Metabolite changes in Corydalis yanhusuo mother bulbs from expansion to maturity

The mother bulb of Corydalis yanhusuo forms from the original stem and is the main medicinal part, rich in benzylisoquinoline alkaloids. Field-grown mother bulbs collected at maturity in late April were compared with bulbs collected three weeks earlier, during expansion. Whole freeze-dried bulbs were profiled by targeted LC-MS/MS in positive ion mode.

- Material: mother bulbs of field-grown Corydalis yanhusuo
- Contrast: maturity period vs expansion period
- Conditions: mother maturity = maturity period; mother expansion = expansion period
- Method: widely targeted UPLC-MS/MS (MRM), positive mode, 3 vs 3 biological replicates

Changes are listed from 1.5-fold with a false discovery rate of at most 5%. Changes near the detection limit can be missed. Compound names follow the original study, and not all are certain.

Of 381 compounds compared, 72 were higher and 83 lower in “mother maturity” than in “mother expansion”.

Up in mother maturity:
compound,fold change,same direction in,q
Glutamine,8.8×,3/3,0.0001
Lysine,8.1×,3/3,3e-05
2-Methoxy-4-vinylphenol,7.4×,3/3,0.02
Succinyladenosine,5.7×,3/3,0.0002
N-Feruloyltryptamine,5.5×,3/3,0.004
Histidine,5.5×,3/3,0.0002
2-(Dimethylamino)guanosine (tentative),4.7×,3/3,0.0008
Threonine,4.6×,3/3,0.0009
Methoxyindoleacetic acid,4.6×,3/3,0.0001
Cimicifugamide A,4.6×,3/3,0.008
N-Benzylidenemethylamine,4.3×,3/3,0.0004
Cannabisin F,4.3×,3/3,0.0001
Lyciumamide A,4.2×,3/3,0.0002
Deoxyadenosine,4.2×,3/3,0.0006
Naphthisoxazol A,4.1×,3/3,0.0006
3-Indoleacrylic acid,4×,3/3,0.001
Grossamide,3.9×,3/3,0.0002
Pseudoprotopine,3.9×,3/3,0.003
1-Methoxyindole-3-acetamide,3.7×,3/3,0.001
Piperidine,3.6×,3/3,0.0001
Phenylalanine,3.6×,3/3,0.0003
LPC 15:0,3.6×,3/3,0.0007
6-Deoxyfagomine,3.6×,3/3,6e-05
5-Aminolevulinic acid,3.5×,3/3,0.0002
LPE 17:1,3.3×,3/3,0.01
LPC 17:1,3.3×,3/3,0.0003
Methylsynephrine,3.2×,3/3,0.03
Dihydropalmatine,3.2×,3/3,0.008
LPC 16:2,3.1×,3/3,0.0008
LPC 20:3,3×,3/3,0.01
N6-(2-Hydroxyethyl)adenosine (tentative),2.9×,3/3,0.0007
14-Hydroxy-N-oxide antofine,2.9×,3/3,0.003
LPC 17:0,2.8×,3/3,0.0006
6-Ethoxydihydrosanguinarine,2.7×,3/3,0.02
LPC 19:1,2.7×,3/3,0.0007
Pyridoxine,2.7×,3/3,0.002
2-Aminoadipic acid,2.6×,3/3,0.002
Leucine (tentative),2.5×,3/3,0.0001
Isoleucine (tentative),2.4×,3/3,0.0002
Norleucine (tentative),2.4×,3/3,0.0001
8-Oxyberberine (tentative),2.3×,3/3,0.001
Acetylcholine,2.2×,3/3,0.001
N-cis-Feruloyltyramine (tentative),2.1×,3/3,0.006
N-Feruloyltyramine (tentative),2.1×,3/3,0.005
Dihydrochelerythrine,2.1×,3/3,0.004
Norchelerythrine (tentative),2×,3/3,0.002
N6-Acetyllysine,2×,3/3,0.002
Dihydrosanguinarine (tentative),2×,3/3,0.002
LPC 18:1,2×,3/3,0.0003
2'-O-Methyladenosine,1.9×,3/3,0.0008
Valine,1.9×,3/3,0.002
Dehydronantenine (tentative),1.9×,3/3,0.002
LPE 18:1,1.8×,3/3,0.0007
Amuronine (tentative),1.8×,3/3,0.0004
Cheilanthifoline,1.8×,3/3,0.01
Ehretioside B,1.8×,3/3,0.01
Quercitrin,1.8×,3/3,0.004
N-Oleoylethanolamine,1.8×,3/3,0.001
"Ethyl 9-hydroxy-10,12-octadecadienoic acid",1.7×,3/3,0.006
cis-Zeatin-7-N-glucoside,1.7×,3/3,0.002
Homoserine,1.7×,3/3,0.01
LPC 18:2,1.7×,3/3,0.003
Homoarginine,1.7×,3/3,0.01
LPC 16:1,1.7×,3/3,0.04
Sinapoylagmatine,1.6×,3/3,0.03
Proline,1.6×,3/3,0.006
Trigonelline,1.6×,3/3,0.01
Arginine methyl ester (tentative),1.6×,3/3,0.004
Corydayanine (tentative),1.6×,3/3,0.0007
N-Monomethylarginine (tentative),1.6×,3/3,0.002
Tetrahydrocolumbamine,1.5×,3/3,0.002
4-Aminobenzoic acid,1.5×,3/3,0.03

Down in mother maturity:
name,fold change,same direction in,q
N-(4'-O-glycosyl)-p-coumaroyl agmatine,1700×,3/3,3e-06
1-Methylnicotinamide,1600×,3/3,5e-07
N1-Caffeoyl-N10-feruloylspermidine,1300×,3/3,5e-07
Norcoclaurine-6-O-glucoside,14×,3/3,2e-05
Quercetin 3-O-(4''-O-glucosyl)rhamnoside (tentative),13×,3/3,0.0001
Quercetin 7-O-rutinoside (tentative),13×,3/3,0.004
Higenamine,11×,3/3,0.001
5-Hydroxymethylfurfural,10×,3/3,0.003
Myricarborin,8.3×,3/3,0.004
Quercetin 3-O-neohesperidoside (tentative),8.1×,3/3,0.0002
Quercetin 3-O-glucoside-7-O-rhamnoside (tentative),7.3×,3/3,0.0001
Dehydrodiscretamine (tentative),5.7×,3/3,0.0008
Isocorydine (tentative),5.1×,3/3,0.0008
Threose,5.1×,3/3,0.0008
Tyramine,4.9×,3/3,0.001
Phenylethanolamine,4.7×,3/3,0.002
Lirioferine (tentative),4.1×,3/3,0.0008
Quercetin 3-O-rutinoside-7-O-glucoside (tentative),4×,3/3,0.005
Dehydrophanostenine (tentative),4×,3/3,0.004
Hypecorinine,3.9×,3/3,0.007
2-Amino-3-methoxybenzoic acid,3.6×,3/3,0.002
NMN,3.6×,3/3,0.0007
Protosinomenine,3.5×,3/3,0.0005
Stachydrine,3.5×,3/3,0.003
Bernumidine,3.4×,3/3,0.0009
2'-Deoxyinosine 5'-monophosphate,3.4×,3/3,0.01
Isonicotinic acid,3.4×,3/3,0.002
Glutamic acid,3.3×,3/3,0.0002
Guanine,3.3×,3/3,0.0004
Vanillylamine,3.2×,3/3,0.04
"8,14-Dihydroflavinantine (tentative)",3.2×,3/3,0.004
Pyridoxal,3.2×,3/3,0.0009
Plantainoside A,3.1×,3/3,0.003
Demethyleneberberine (tentative),3×,3/3,0.0006
Tetrahydroprotopapaverine (tentative),3×,3/3,0.004
Tetrahydrocorysamine (tentative),3×,3/3,0.003
Nicotinic acid,3×,3/3,0.003
N-Acetylputrescine,2.8×,3/3,0.0002
Agmatine,2.8×,3/3,0.001
Dicentrine,2.8×,3/3,0.05
Dehassiline (tentative),2.7×,3/3,0.01
Phellodendrine (tentative),2.6×,3/3,0.001
Synephrine,2.6×,3/3,0.001
N-Methylcalycinine,2.5×,3/3,0.01
MG 18:3,2.5×,3/3,0.03
Panthenol,2.5×,3/3,0.03
N-Caffeoylputrescine,2.4×,3/3,0.03
N-Methyllaurotetanine,2.4×,3/3,0.01
Asparagine,2.3×,3/3,0.007
Bicuculline (tentative),2.3×,3/3,0.03
Oleamide,2.3×,3/3,0.02
Cyclanoline (tentative),2.3×,3/3,0.0007
Reticuline (tentative),2.3×,3/3,0.002
Nicotinamide,2.3×,3/3,0.001
S-Adenosylhomocysteine,2.2×,3/3,0.003
Putrescine,2.1×,3/3,0.03
Huangjinjian,2.1×,3/3,0.002
MG 18:2,2×,3/3,0.02
Cyclo(Ala-Gly),2×,3/3,0.003
Corydalmine (tentative),2×,3/3,0.03
Isoquercitrin (tentative),2×,3/3,0.03
Thymidine,1.9×,3/3,0.0007
Boldine (tentative),1.9×,3/3,0.04
Fortunine (tentative),1.8×,3/3,0.002
Zarzissine,1.8×,3/3,0.0008
Denudatine,1.8×,3/3,0.009
Methylguanidine,1.7×,3/3,0.01
Glycyl-leucine (tentative),1.7×,3/3,0.003
Linarin,1.7×,3/3,0.03
O-Acetylserine,1.7×,3/3,0.002
Erysotramidine (tentative),1.6×,3/3,0.004
Corybulbine (tentative),1.6×,3/3,0.004
Nicotinic acid adenine dinucleotide,1.6×,3/3,0.006
Rankinidine,1.6×,3/3,0.01
Scoulerine (tentative),1.6×,3/3,0.001
"2,7-Dimethylcoclaurine (tentative)",1.6×,3/3,0.002
Codamine (tentative),1.6×,3/3,0.05
Stylopine (tentative),1.6×,3/3,0.01
Argemonine,1.5×,3/3,0.03
Adenine,1.5×,3/3,0.003
Nantenine (tentative),1.5×,3/3,0.006
Glucosamine,1.5×,3/3,0.04
Cycloxyisoschelhammericine (tentative),1.5×,3/3,0.01

Free amino acids, including glutamine, lysine, histidine, threonine and phenylalanine, are higher at maturity. Early intermediates of alkaloid biosynthesis such as higenamine and norcoclaurine-6-O-glucoside are lower, as are several quercetin glycosides. The three largest decreases, in a glycosylated coumaroyl agmatine, 1-methylnicotinamide and a caffeoyl-feruloyl spermidine, come from compounds that are barely detected at maturity, so their fold values mainly reflect near-zero levels.